## Bacteroides thetaiotaomicron BT_2095 (Putative surface layer protein)

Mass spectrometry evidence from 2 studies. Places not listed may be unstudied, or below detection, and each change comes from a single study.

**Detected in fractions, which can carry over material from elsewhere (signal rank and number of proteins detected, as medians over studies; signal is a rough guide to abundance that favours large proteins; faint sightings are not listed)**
cultured cells, membranes | rank 230 of 3200 (1 study)
cultured cells, outer membrane vesicles | rank 120 of 760 (1 study)

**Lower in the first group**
glucose-6-phosphate dehydrogenase (BT1221) deletion vs wild type, in outer membrane vesicles from cultures of Bacteroides thetaiotaomicron VPI-5482: 1.7x (n=5)